Title: THUMP domain containing 1 (THUMPD1) in Equus caballus

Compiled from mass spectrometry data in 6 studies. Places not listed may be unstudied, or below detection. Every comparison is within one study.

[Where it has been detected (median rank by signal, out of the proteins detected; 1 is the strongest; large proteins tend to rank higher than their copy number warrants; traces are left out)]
  superficial digital flexor tendon  rank 1200 of 4600 (1 study)
  myofibroblasts  rank 1100 of 3200 (1 study)
  common digital extensor tendon  rank 1300 of 3800 (1 study)
  deep digital flexor tendon  rank 1400 of 3900 (1 study)
  articular cartilage  rank 1400 of 3000 (1 study)
  endometrium  rank 1300 of 2000 (1 study)
  left atrium  rank 2400 of 3800 (2 studies, 2000 to 2800)
  right atrium  rank 2700 of 4800 (1 study)
  right ventricle  rank 2900 of 4600 (1 study)
  left ventricle  rank 3000 of 4500 (1 study)